# Fatty acid composition of retail soymilk sold in Thailand

Unsweetened or original-flavoured soymilk products from Thai retail stores were analysed for their fatty acids by gas chromatography–mass spectrometry with absolute quantification. Soymilk is an aqueous extract of soybeans (Glycine max), and its fat comes from the soybean.

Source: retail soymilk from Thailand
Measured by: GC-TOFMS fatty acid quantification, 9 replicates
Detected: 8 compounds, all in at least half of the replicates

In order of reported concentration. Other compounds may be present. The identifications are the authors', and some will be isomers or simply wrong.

| Rank | Name | Found in |
| --- | --- | --- |
| 1 | FA 18:2 | 9/9 |
| 2 | FA 16:0 | 9/9 |
| 3 | FA 18:1 | 9/9 |
| 4 | FA 18:0 | 9/9 |
| 5 | FA 14:0 | 9/9 |
| 6 | FA 22:0 | 8/9 |
| 7 | FA 12:0 | 5/9 |
| 8 | FA 24:0 | 7/9 |

Linoleic acid (18:2) makes up the largest share, followed by palmitic (16:0) and oleic (18:1) acids. This broadly matches the known composition of soybean oil. Brands vary considerably.